Amidophosphoribosyltransferase (purF) in Bacillus subtilis

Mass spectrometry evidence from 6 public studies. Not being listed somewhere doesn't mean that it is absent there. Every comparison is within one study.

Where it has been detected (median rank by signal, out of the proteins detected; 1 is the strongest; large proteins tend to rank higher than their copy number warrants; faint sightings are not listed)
pellicle biofilm [rank 380 of 2500 (1 study)]
cultured cells [rank 410 of 1600 (3 studies, 260 to 1200)]
spores and germinating cells [rank 790 of 1500 (1 study)]

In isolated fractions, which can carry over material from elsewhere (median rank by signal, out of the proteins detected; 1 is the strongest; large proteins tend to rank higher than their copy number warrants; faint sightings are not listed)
cultured cells, cytosol [rank 150 of 1100 (1 study)]

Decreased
20 h vs 8 h of biofilm growth [pellicle biofilm of Bacillus subtilis NCIB 3610]: 4.3× (n=3)
32 h vs 8 h of biofilm growth [pellicle biofilm of Bacillus subtilis NCIB 3610]: 8× (n=3)